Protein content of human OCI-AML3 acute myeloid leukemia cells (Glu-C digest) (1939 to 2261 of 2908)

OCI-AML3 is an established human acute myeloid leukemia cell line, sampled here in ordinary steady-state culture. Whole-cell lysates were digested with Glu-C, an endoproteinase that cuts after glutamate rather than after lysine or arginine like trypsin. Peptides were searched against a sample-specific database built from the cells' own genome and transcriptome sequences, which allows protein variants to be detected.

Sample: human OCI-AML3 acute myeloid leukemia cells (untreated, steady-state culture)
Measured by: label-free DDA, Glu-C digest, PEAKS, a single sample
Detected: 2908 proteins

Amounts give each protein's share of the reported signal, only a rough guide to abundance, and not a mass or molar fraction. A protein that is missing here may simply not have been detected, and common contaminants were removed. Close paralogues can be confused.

FLAD1 (FAD synthase) [Q8NFF5]: 20 ppm; USP36 (Ubiquitin carboxyl-terminal hydrolase 36) [Q9P275]: 20 ppm; ZFAND1 (AN1-type zinc finger protein 1) [Q8TCF1]: 20 ppm; RNASEH2B (Ribonuclease H2 subunit B) [Q5TBB1]: 20 ppm; RTF2 (Replication termination factor 2) [Q9BY42]: 20 ppm; IRS2 (Insulin receptor substrate 2) [Q9Y4H2]: 20 ppm; EDC3 (Enhancer of mRNA-decapping protein 3) [Q96F86]: 20 ppm; BCAP29 (B-cell receptor-associated protein 29) [Q9UHQ4]: 20 ppm; PDRG1 (p53 and DNA damage-regulated protein 1) [Q9NUG6]: 20 ppm; PSMB1 (Proteasome subunit beta type-1) [P20618]: 20 ppm; MRFAP1 (MORF4 family-associated protein 1) [Q9Y605]: 20 ppm; BRD3 (Bromodomain-containing protein 3) [Q15059]: 20 ppm; DDX52 (Probable ATP-dependent RNA helicase DDX52) [Q9Y2R4]: 20 ppm; WDR11 (WD repeat-containing protein 11) [Q9BZH6]: 20 ppm; MRPS7 (Small ribosomal subunit protein uS7m) [Q9Y2R9]: 20 ppm; SMC6 (Structural maintenance of chromosomes protein 6) [Q96SB8]: 20 ppm.
TXNDC12 (Thioredoxin domain-containing protein 12) [O95881]: 20 ppm; PSMD2 (26S proteasome non-ATPase regulatory subunit 2) [Q13200]: 20 ppm; DOCK10 (Dedicator of cytokinesis protein 10) [Q96BY6]: 20 ppm; SMG7 (Nonsense-mediated mRNA decay factor SMG7) [Q92540]: 20 ppm; RAB34 (Ras-related protein Rab-34) [Q9BZG1]: 20 ppm; POLE4 (DNA polymerase epsilon subunit 4) [Q9NR33]: 20 ppm; UBXN7 (UBX domain-containing protein 7) [O94888]: 20 ppm; TTF2 (Transcription termination factor 2) [Q9UNY4]: 20 ppm; TMX3 (Protein disulfide-isomerase TMX3) [Q96JJ7]: 20 ppm; NARS2 (Asparaginyl-tRNA synthetase) [Q96I59]: 20 ppm; RAB21 (Ras-related protein Rab-21) [Q9UL25]: 20 ppm; PGRMC1 (Membrane-associated progesterone receptor component 1) [O00264]: 20 ppm; GMIP (GEM-interacting protein) [Q9P107]: 20 ppm; XPC (DNA repair protein complementing XP-C cells) [Q01831]: 20 ppm; FAHD1 (Oxaloacetate tautomerase FAHD1, mitochondrial) [Q6P587]: 20 ppm; SKA2 (Spindle and kinetochore-associated protein 2) [Q8WVK7]: 19 ppm.
C11orf68 (UPF0696 protein C11orf68) [Q9H3H3]: 19 ppm; EBAG9 (Receptor-binding cancer antigen expressed on SiSo cells) [O00559]: 19 ppm; PRKCA (Protein kinase C alpha type) [P17252]: 19 ppm; RMDN3 (Regulator of microtubule dynamics protein 3) [Q96TC7]: 19 ppm; TMED3 (Transmembrane emp24 domain-containing protein 3) [Q9Y3Q3]: 19 ppm; TRMT2A (tRNA (uracil-5-)-methyltransferase homolog A) [Q8IZ69]: 19 ppm; PPAT (Amidophosphoribosyltransferase) [Q06203]: 19 ppm; KPNA1 (Importin subunit alpha-5) [P52294]: 19 ppm; PRKD2 (Serine/threonine-protein kinase D2) [Q9BZL6]: 19 ppm; ECI2 (Enoyl-CoA delta isomerase 2) [O75521]: 19 ppm; LENG1 (Leukocyte receptor cluster member 1) [Q96BZ8]: 19 ppm; LDAH (Lipid droplet-associated hydrolase) [Q9H6V9]: 19 ppm; GUSB (Beta-glucuronidase) [P08236]: 19 ppm; NAB2 (NGFI-A-binding protein 2) [Q15742]: 19 ppm; NFYA (Nuclear transcription factor Y subunit alpha) [P23511]: 19 ppm; KIAA0930 (Uncharacterized protein KIAA0930) [Q6ICG6]: 19 ppm.
DHX36 (ATP-dependent DNA/RNA helicase DHX36) [Q9H2U1]: 19 ppm; CAPN1 (Calpain-1 catalytic subunit) [P07384]: 19 ppm; SLC25A24 (Mitochondrial adenyl nucleotide antiporter SLC25A24) [Q6NUK1]: 19 ppm; MRPS23 (Small ribosomal subunit protein mS23) [Q9Y3D9]: 19 ppm; CCDC97 (Coiled-coil domain-containing protein 97) [Q96F63]: 19 ppm; NEMF (Ribosome quality control complex subunit NEMF) [O60524]: 19 ppm; KIFC1 (Kinesin-like protein KIFC1) [Q9BW19]: 19 ppm; GSK3B (Glycogen synthase kinase-3 beta) [P49841]: 19 ppm; SENP6 (Sentrin-specific protease 6) [Q9GZR1]: 19 ppm; DMAP1 (DNA methyltransferase 1-associated protein 1) [Q9NPF5]: 19 ppm; ADI1 (Acireductone dioxygenase) [Q9BV57]: 18 ppm; PSMA7 (Proteasome subunit alpha type-7) [O14818]: 18 ppm; DDOST (Dolichyl-diphosphooligosaccharide--protein glycosyltransferase 48 kDa subunit) [P39656]: 18 ppm; RPUSD2 (Pseudouridylate synthase RPUSD2) [Q8IZ73]: 18 ppm; PALD1 (Paladin) [Q9ULE6]: 18 ppm; UBA7 (Ubiquitin-like modifier-activating enzyme 7) [P41226]: 18 ppm.
CYTH1 (Cytohesin-1) [Q15438]: 18 ppm; FDPS (Farnesyl pyrophosphate synthase) [P14324]: 18 ppm; ARHGEF11 (Rho guanine nucleotide exchange factor 11) [O15085]: 18 ppm; UTP20 (Small subunit processome component 20 homolog) [O75691]: 18 ppm; KHDC4 (KH homology domain-containing protein 4) [Q7Z7F0]: 18 ppm; YWHAH (14-3-3 protein eta) [Q04917]: 18 ppm; EAPP (E2F-associated phosphoprotein) [Q56P03]: 18 ppm; CMSS1 (Protein CMSS1) [Q9BQ75]: 18 ppm; LIG3 (DNA ligase 3) [P49916]: 18 ppm; CDK12 (Cyclin-dependent kinase 12) [Q9NYV4]: 18 ppm; GM2A (Ganglioside GM2 activator) [P17900]: 18 ppm; ACP2 (Lysosomal acid phosphatase) [P11117]: 18 ppm; ACADSB (Short/branched chain specific acyl-CoA dehydrogenase, mitochondrial) [P45954]: 18 ppm; IRAG2 (Inositol 1,4,5-triphosphate receptor associated 2) [Q12912]: 18 ppm; INTS14 (Integrator complex subunit 14) [Q96SY0]: 18 ppm; ANXA4 (Annexin A4) [P09525]: 18 ppm.
EMC2 (ER membrane protein complex subunit 2) [Q15006]: 18 ppm; COX20 (Cytochrome c oxidase assembly protein COX20, mitochondrial) [Q5RI15]: 18 ppm; RBBP7 (Histone-binding protein RBBP7) [Q16576]: 18 ppm; MIX23 (Protein MIX23) [Q4VC31]: 18 ppm; PRKACA (cAMP-dependent protein kinase catalytic subunit alpha) [P17612]: 18 ppm; BTF3L4 (Transcription factor BTF3 homolog 4) [Q96K17]: 18 ppm; GOLPH3 (Golgi phosphoprotein 3) [Q9H4A6]: 18 ppm; BOLA2 (BolA-like protein 2) [Q9H3K6]: 18 ppm; VPS29 (Vacuolar protein sorting-associated protein 29) [Q9UBQ0]: 18 ppm; HTATSF1 (17S U2 SnRNP complex component HTATSF1) [O43719]: 18 ppm; THUMPD1 (THUMP domain-containing protein 1) [Q9NXG2]: 18 ppm; MS4A3 (Membrane-spanning 4-domains subfamily A member 3) [Q96HJ5]: 18 ppm; BAG3 (BAG family molecular chaperone regulator 3) [O95817]: 18 ppm; TDRD7 (Tudor domain-containing protein 7) [Q8NHU6]: 18 ppm; ZNF143 (Zinc finger protein 143) [P52747]: 18 ppm; IPO13 (Importin-13) [O94829]: 18 ppm.
MRPL19 (Large ribosomal subunit protein bL19m) [P49406]: 18 ppm; PTDSS1 (Phosphatidylserine synthase 1) [P48651]: 18 ppm; LACTB2 (Endoribonuclease LACTB2) [Q53H82]: 17 ppm; MED15 (Mediator of RNA polymerase II transcription subunit 15) [Q96RN5]: 17 ppm; ZNF131 (Zinc finger protein 131) [P52739]: 17 ppm; DHX8 (ATP-dependent RNA helicase DHX8) [Q14562]: 17 ppm; GLIPR2 (Golgi-associated plant pathogenesis-related protein 1) [Q9H4G4]: 17 ppm; TRMT10A (tRNA methyltransferase 10 homolog A) [Q8TBZ6]: 17 ppm; ITPK1 (Inositol-tetrakisphosphate 1-kinase) [Q13572]: 17 ppm; QDPR (Dihydropteridine reductase) [P09417]: 17 ppm; TEX264 (Testis-expressed protein 264) [Q9Y6I9]: 17 ppm; CARD16 (Caspase recruitment domain-containing protein 16) [Q5EG05]: 17 ppm; LRRC59 (Leucine-rich repeat-containing protein 59) [Q96AG4]: 17 ppm; NMT2 (Glycylpeptide N-tetradecanoyltransferase 2) [O60551]: 17 ppm; NDUFA12 (NADH dehydrogenase [ubiquinone] 1 alpha subcomplex subunit 12) [Q9UI09]: 17 ppm; TUBGCP3 (Gamma-tubulin complex component 3) [Q96CW5]: 17 ppm.
TELO2 (Telomere length regulation protein TEL2 homolog) [Q9Y4R8]: 17 ppm; ATL3 (Atlastin-3) [Q6DD88]: 17 ppm; STAT5B (Signal transducer and activator of transcription 5B) [P51692]: 17 ppm; DENR (Density-regulated protein) [O43583]: 17 ppm; CTBP1 (C-terminal-binding protein 1) [Q13363]: 17 ppm; TPX2 (Targeting protein for Xklp2) [Q9ULW0]: 17 ppm; TTK (Dual specificity protein kinase TTK) [P33981]: 17 ppm; POLR2I (DNA-directed RNA polymerase II subunit RPB9) [P36954]: 17 ppm; TMED4 (Transmembrane emp24 domain-containing protein 4) [Q7Z7H5]: 17 ppm; DYNC1LI1 (Cytoplasmic dynein 1 light intermediate chain 1) [Q9Y6G9]: 17 ppm; SLAIN2 (SLAIN motif-containing protein 2) [Q9P270]: 17 ppm; DBNL (Drebrin-like protein) [Q9UJU6]: 17 ppm; PDE12 (2',5'-phosphodiesterase 12) [Q6L8Q7]: 17 ppm; ACSS1 (Acetyl-coenzyme A synthetase 2-like, mitochondrial) [Q9NUB1]: 17 ppm; MRPL41 (Large ribosomal subunit protein mL41) [Q8IXM3]: 17 ppm; ZKSCAN1 (Zinc finger protein with KRAB and SCAN domains 1) [P17029]: 17 ppm.
DHPS (Deoxyhypusine synthase) [P49366]: 17 ppm; APBA2 (Amyloid-beta A4 precursor protein-binding family A member 2) [Q99767]: 17 ppm; HSPA4L (Heat shock 70 kDa protein 4L) [O95757]: 16 ppm; RMND1 (Required for meiotic nuclear division protein 1 homolog) [Q9NWS8]: 16 ppm; WDR3 (WD repeat-containing protein 3) [Q9UNX4]: 16 ppm; CCDC51 (Mitochondrial potassium channel) [Q96ER9]: 16 ppm; NAA25 (N-alpha-acetyltransferase 25, NatB auxiliary subunit) [Q14CX7]: 16 ppm; AGAP3 (Arf-GAP with GTPase, ANK repeat and PH domain-containing protein 3) [Q96P47]: 16 ppm; UBE2N (Ubiquitin-conjugating enzyme E2 N) [P61088]: 16 ppm; PYGB (Glycogen phosphorylase, brain form) [P11216]: 16 ppm; ZC3H8 (Zinc finger CCCH domain-containing protein 8) [Q8N5P1]: 16 ppm; DUS2 (tRNA-dihydrouridine(20) synthase [NAD(P)+]-like) [Q9NX74]: 16 ppm; EIF2B4 (Translation initiation factor eIF2B subunit delta) [Q9UI10]: 16 ppm; EIF2AK4 (eIF-2-alpha kinase GCN2) [Q9P2K8]: 16 ppm; PTPRE (Receptor-type tyrosine-protein phosphatase epsilon) [P23469]: 16 ppm; BUD13 (BUD13 homolog) [Q9BRD0]: 16 ppm.
GTPBP1 (GTP-binding protein 1) [O00178]: 16 ppm; XPOT (Exportin-T) [O43592]: 16 ppm; NHLRC2 (NHL repeat-containing protein 2) [Q8NBF2]: 16 ppm; MPG (DNA-3-methyladenine glycosylase) [P29372]: 16 ppm; TDRD6 (Tudor domain-containing protein 6) [O60522]: 16 ppm; EXOC1 (Exocyst complex component 1) [Q9NV70]: 16 ppm; CD300LF (CMRF35-like molecule 1) [Q8TDQ1]: 16 ppm; UBA3 (NEDD8-activating enzyme E1 catalytic subunit) [Q8TBC4]: 16 ppm; LEMD3 (Inner nuclear membrane protein Man1) [Q9Y2U8]: 16 ppm; TESC (Calcineurin B homologous protein 3) [Q96BS2]: 16 ppm; GOSR2 (Golgi SNAP receptor complex member 2) [O14653]: 16 ppm; FOCAD (Focadhesin) [Q5VW36]: 16 ppm; TBC1D9B (TBC1 domain family member 9B) [Q66K14]: 16 ppm; TRMT1L (tRNA (guanine(27)-N(2))-dimethyltransferase) [Q7Z2T5]: 16 ppm; SLC3A2 (Amino acid transporter heavy chain SLC3A2) [P08195]: 16 ppm; TAP1 (Antigen peptide transporter 1) [Q03518]: 16 ppm.
CHCHD2 (Coiled-coil-helix-coiled-coil-helix domain-containing protein 2) [Q9Y6H1]: 16 ppm; ARHGAP18 (Rho GTPase-activating protein 18) [Q8N392]: 16 ppm; GON7 (EKC/KEOPS complex subunit GON7) [Q9BXV9]: 16 ppm; HCCS (Holocytochrome c-type synthase) [P53701]: 16 ppm; BTBD2 (BTB/POZ domain-containing protein 2) [Q9BX70]: 16 ppm; UBE3C (Ubiquitin-protein ligase E3C) [Q15386]: 16 ppm; ACAP2 (Arf-GAP with coiled-coil, ANK repeat and PH domain-containing protein 2) [Q15057]: 16 ppm; HIRA (Protein HIRA) [P54198]: 16 ppm; CBX8 (Chromobox protein homolog 8) [Q9HC52]: 16 ppm; THOC6 (THO complex subunit 6) [Q86W42]: 16 ppm; MCM3AP (Germinal-center associated nuclear protein) [O60318]: 16 ppm; OGFOD1 (Prolyl 3-hydroxylase OGFOD1) [Q8N543]: 16 ppm; CERT1 (Ceramide transfer protein) [Q9Y5P4]: 16 ppm; HAT1 (Histone acetyltransferase type B catalytic subunit) [O14929]: 16 ppm; RELCH (RAB11-binding protein RELCH) [Q9P260]: 16 ppm; TANK (TRAF family member-associated NF-kappa-B activator) [Q92844]: 16 ppm.
GNAI3 (Guanine nucleotide-binding protein G(i) subunit alpha-3) [P08754]: 15 ppm; SMG8 (Nonsense-mediated mRNA decay factor SMG8) [Q8ND04]: 15 ppm; BCL7B (B-cell CLL/lymphoma 7 protein family member B) [Q9BQE9]: 15 ppm; TOR1AIP2 (Torsin-1A-interacting protein 2) [Q8NFQ8]: 15 ppm; OPA3 (Optic atrophy 3 protein) [Q9H6K4]: 15 ppm; TOLLIP (Toll-interacting protein) [Q9H0E2]: 15 ppm; ABCB10 (ATP-binding cassette sub-family B member 10, mitochondrial) [Q9NRK6]: 15 ppm; GMPPA (Mannose-1-phosphate guanylyltransferase regulatory subunit alpha) [Q96IJ6]: 15 ppm; ZGPAT (Zinc finger CCCH-type with G patch domain-containing protein) [Q8N5A5]: 15 ppm; NUCB1 (Nucleobindin-1) [Q02818]: 15 ppm; HDAC6 (Protein deacetylase HDAC6) [Q9UBN7]: 15 ppm; BRAF (Serine/threonine-protein kinase B-raf) [P15056]: 15 ppm; MAP7D3 (MAP7 domain-containing protein 3) [Q8IWC1]: 15 ppm; EMC10 (ER membrane protein complex subunit 10) [Q5UCC4]: 15 ppm; DYNLT1 (Dynein light chain Tctex-type 1) [P63172]: 15 ppm; USF1 (Upstream stimulatory factor 1) [P22415]: 15 ppm.
TLK1 (Serine/threonine-protein kinase tousled-like 1) [Q9UKI8]: 15 ppm; PSMD13 (26S proteasome non-ATPase regulatory subunit 13) [Q9UNM6]: 15 ppm; CDC16 (Cell division cycle protein 16 homolog) [Q13042]: 15 ppm; HMGCS1 (Hydroxymethylglutaryl-CoA synthase, cytoplasmic) [Q01581]: 15 ppm; NUP85 (Nuclear pore complex protein Nup85) [Q9BW27]: 15 ppm; SH3GL1 (Endophilin-A2) [Q99961]: 15 ppm; SNX17 (Sorting nexin-17) [Q15036]: 15 ppm; BPTF (Nucleosome-remodeling factor subunit BPTF) [Q12830]: 15 ppm; IWS1 (Protein IWS1 homolog) [Q96ST2]: 15 ppm; RP2 (Protein XRP2) [O75695]: 15 ppm; TFPT (TCF3 fusion partner) [P0C1Z6]: 15 ppm; ZC3HC1 (Zinc finger C3HC-type protein 1) [Q86WB0]: 15 ppm; UTP6 (U3 small nucleolar RNA-associated protein 6 homolog) [Q9NYH9]: 15 ppm; WASF1 (Actin-binding protein WASF1) [Q92558]: 15 ppm; MRPS9 (Small ribosomal subunit protein uS9m) [P82933]: 15 ppm; HMOX2 (Heme oxygenase 2) [P30519]: 15 ppm.
OAT (Ornithine aminotransferase, mitochondrial) [P04181]: 15 ppm; XAF1 (XIAP-associated factor 1) [Q6GPH4]: 15 ppm; CBLL1 (E3 ubiquitin-protein ligase Hakai) [Q75N03]: 15 ppm; RAD23A (UV excision repair protein RAD23 homolog A) [P54725]: 15 ppm; PRC1 (Protein regulator of cytokinesis 1) [O43663]: 15 ppm; FBP1 (Fructose-1,6-bisphosphatase 1) [P09467]: 15 ppm; PEX16 (Peroxisomal membrane protein PEX16) [Q9Y5Y5]: 15 ppm; SDHAF4 (Succinate dehydrogenase assembly factor 4, mitochondrial) [Q5VUM1]: 15 ppm; WASHC3 (WASH complex subunit 3) [Q9Y3C0]: 15 ppm; AZU1 (Azurocidin) [P20160]: 15 ppm; SMAP1 (Stromal membrane-associated protein 1) [Q8IYB5]: 15 ppm; TUBB2A (Tubulin beta-2A chain) [Q13885]: 15 ppm; AP1M1 (AP-1 complex subunit mu-1) [Q9BXS5]: 15 ppm; CD38 (ADP-ribosyl cyclase/cyclic ADP-ribose hydrolase 1) [P28907]: 15 ppm; PDPR (Pyruvate dehydrogenase phosphatase regulatory subunit, mitochondrial) [Q8NCN5]: 15 ppm; PBDC1 (Protein PBDC1) [Q9BVG4]: 15 ppm.
CAMSAP1 (Calmodulin-regulated spectrin-associated protein 1) [Q5T5Y3]: 15 ppm; USP39 (Ubiquitin carboxyl-terminal hydrolase 39) [Q53GS9]: 15 ppm; PSMD5 (26S proteasome non-ATPase regulatory subunit 5) [Q16401]: 15 ppm; IRGQ (Immunity-related GTPase family Q protein) [Q8WZA9]: 15 ppm; CPSF1 (Cleavage and polyadenylation specificity factor subunit 1) [Q10570]: 14 ppm; SMAD2 (Mothers against decapentaplegic homolog 2) [Q15796]: 14 ppm; AVL9 (Late secretory pathway protein AVL9 homolog) [Q8NBF6]: 14 ppm; KCMF1 (E3 ubiquitin-protein ligase KCMF1) [Q9P0J7]: 14 ppm; SKIC2 (Superkiller complex protein 2) [Q15477]: 14 ppm; SPI1 (Transcription factor PU.1) [P17947]: 14 ppm; PELI2 (E3 ubiquitin-protein ligase pellino homolog 2) [Q9HAT8]: 14 ppm; CFAP298 (Cilia- and flagella-associated protein 298) [P57076]: 14 ppm; WASHC4 (WASH complex subunit 4) [Q2M389]: 14 ppm; RRP1 (Ribosomal RNA processing protein 1 homolog A) [P56182]: 14 ppm; EPN1 (Epsin-1) [Q9Y6I3]: 14 ppm; RRP36 (Ribosomal RNA processing protein 36 homolog) [Q96EU6]: 14 ppm.
UEVLD (Ubiquitin-conjugating enzyme E2 variant 3) [Q8IX04]: 14 ppm; TXLNB (Beta-taxilin) [Q8N3L3]: 14 ppm; PIN4 (Peptidyl-prolyl cis-trans isomerase NIMA-interacting 4) [Q9Y237]: 14 ppm; BCKDHA (2-oxoisovalerate dehydrogenase subunit alpha, mitochondrial) [P12694]: 14 ppm; TYROBP (TYRO protein tyrosine kinase-binding protein) [O43914]: 14 ppm; WDR46 (WD repeat-containing protein 46) [O15213]: 14 ppm; EMC3 (ER membrane protein complex subunit 3) [Q9P0I2]: 14 ppm; NOL8 (Nucleolar protein 8) [Q76FK4]: 14 ppm; MED9 (Mediator of RNA polymerase II transcription subunit 9) [Q9NWA0]: 14 ppm; RBMXL1 (RNA binding motif protein, X-linked-like-1) [Q96E39]: 14 ppm; IFT25 (Intraflagellar transport protein 25 homolog) [Q9Y547]: 14 ppm; LPP (Lipoma-preferred partner) [Q93052]: 14 ppm; TBL1XR1 (F-box-like/WD repeat-containing protein TBL1XR1) [Q9BZK7]: 14 ppm; MINK1 (Misshapen-like kinase 1) [Q8N4C8]: 14 ppm; MLH1 (DNA mismatch repair protein Mlh1) [P40692]: 14 ppm; TOX4 (TOX high mobility group box family member 4) [O94842]: 14 ppm.
CCDC59 (Thyroid transcription factor 1-associated protein 26) [Q9P031]: 14 ppm; NIT1 (Deaminated glutathione amidase) [Q86X76]: 14 ppm; FAM204A (Protein FAM204A) [Q9H8W3]: 14 ppm; TAPBP (Tapasin) [O15533]: 14 ppm; CSRP1 (Cysteine and glycine-rich protein 1) [P21291]: 14 ppm; TBRG4 (FAST kinase domain-containing protein 4) [Q969Z0]: 14 ppm; ADA (Adenosine deaminase) [P00813]: 14 ppm; IFIT3 (Interferon-induced protein with tetratricopeptide repeats 3) [O14879]: 14 ppm; AQR (RNA helicase aquarius) [O60306]: 14 ppm; ATP13A1 (Endoplasmic reticulum transmembrane helix translocase) [Q9HD20]: 14 ppm; DOCK2 (Dedicator of cytokinesis protein 2) [Q92608]: 14 ppm; LANCL2 (LanC-like protein 2) [Q9NS86]: 14 ppm; COMMD8 (COMM domain-containing protein 8) [Q9NX08]: 14 ppm; TSR1 (Pre-rRNA-processing protein TSR1 homolog) [Q2NL82]: 14 ppm; NDUFB6 (NADH dehydrogenase [ubiquinone] 1 beta subcomplex subunit 6) [O95139]: 14 ppm; GNG2 (Guanine nucleotide-binding protein G(I)/G(S)/G(O) subunit gamma-2) [P59768]: 14 ppm.
RPS6KA1 (Ribosomal protein S6 kinase alpha-1) [Q15418]: 14 ppm; NDUFS4 (NADH dehydrogenase [ubiquinone] iron-sulfur protein 4, mitochondrial) [O43181]: 14 ppm; NSUN6 (tRNA (cytosine(72)-C(5))-methyltransferase NSUN6) [Q8TEA1]: 14 ppm; NFIC (Nuclear factor 1 C-type) [P08651]: 14 ppm; CNOT9 (CCR4-NOT transcription complex subunit 9) [Q92600]: 14 ppm; LUC7L (Putative RNA-binding protein Luc7-like 1) [Q9NQ29]: 14 ppm; MRPS2 (Small ribosomal subunit protein uS2m) [Q9Y399]: 14 ppm; NDUFS2 (NADH dehydrogenase [ubiquinone] iron-sulfur protein 2, mitochondrial) [O75306]: 14 ppm; LRPAP1 (Alpha-2-macroglobulin receptor-associated protein) [P30533]: 14 ppm; GOLIM4 (Golgi integral membrane protein 4) [O00461]: 14 ppm; KIF22 (Kinesin-like protein KIF22) [Q14807]: 14 ppm; WDR89 (WD repeat-containing protein 89) [Q96FK6]: 14 ppm; IKZF1 (DNA-binding protein Ikaros) [Q13422]: 14 ppm; ARID4A (AT-rich interactive domain-containing protein 4A) [P29374]: 14 ppm; SNX18 (Sorting nexin-18) [Q96RF0]: 14 ppm; MDN1 (Midasin) [Q9NU22]: 14 ppm.
GATB (Glutamyl-tRNA(Gln) amidotransferase subunit B, mitochondrial) [O75879]: 14 ppm; DENND4A (C-myc promoter-binding protein) [Q7Z401]: 13 ppm; NPEPL1 (Probable aminopeptidase NPEPL1) [Q8NDH3]: 13 ppm; GHDC (GH3 domain-containing protein) [Q8N2G8]: 13 ppm; ZFYVE19 (Abscission/NoCut checkpoint regulator) [Q96K21]: 13 ppm; KIF14 (Kinesin-like protein KIF14) [Q15058]: 13 ppm; MMUT (Methylmalonyl-CoA mutase, mitochondrial) [P22033]: 13 ppm; DAP3 (Small ribosomal subunit protein mS29) [P51398]: 13 ppm; CEP131 (Centrosomal protein of 131 kDa) [Q9UPN4]: 13 ppm; THOC7 (THO complex subunit 7) [Q6I9Y2]: 13 ppm; APOO (MICOS complex subunit MIC26) [Q9BUR5]: 13 ppm; ARID1B (AT-rich interactive domain-containing protein 1B) [Q8NFD5]: 13 ppm; FAM50A (Protein FAM50A) [Q14320]: 13 ppm; NCDN (Neurochondrin) [Q9UBB6]: 13 ppm; NCAPH (Condensin complex subunit 2) [Q15003]: 13 ppm; TSC1 (Hamartin) [Q92574]: 13 ppm.
C8orf82 (UPF0598 protein C8orf82) [Q6P1X6]: 13 ppm; DTNBP1 (Dysbindin) [Q96EV8]: 13 ppm; CYLD (Ubiquitin carboxyl-terminal hydrolase CYLD) [Q9NQC7]: 13 ppm; STAM (Signal transducing adapter molecule 1) [Q92783]: 13 ppm; GLTP (Glycolipid transfer protein) [Q9NZD2]: 13 ppm; SLFN5 (Schlafen family member 5) [Q08AF3]: 13 ppm; GOLPH3L (Golgi phosphoprotein 3-like) [Q9H4A5]: 13 ppm; TMEM43 (Transmembrane protein 43) [Q9BTV4]: 13 ppm; RECK (Reversion-inducing cysteine-rich protein with Kazal motifs) [O95980]: 13 ppm; ORC1 (Origin recognition complex subunit 1) [Q13415]: 13 ppm; SARS2 (Serine--tRNA ligase, mitochondrial) [Q9NP81]: 13 ppm; TMEM65 (Transmembrane protein 65) [Q6PI78]: 13 ppm; MED27 (Mediator of RNA polymerase II transcription subunit 27) [Q6P2C8]: 13 ppm; ZHX1 (Zinc fingers and homeoboxes protein 1) [Q9UKY1]: 13 ppm; CBFB (Core-binding factor subunit beta) [Q13951]: 13 ppm; HMG20A (High mobility group protein 20A) [Q9NP66]: 13 ppm.
PIK3AP1 (Phosphoinositide 3-kinase adapter protein 1) [Q6ZUJ8]: 13 ppm; UPF2 (Regulator of nonsense transcripts 2) [Q9HAU5]: 13 ppm; LCA5 (Lebercilin) [Q86VQ0]: 13 ppm.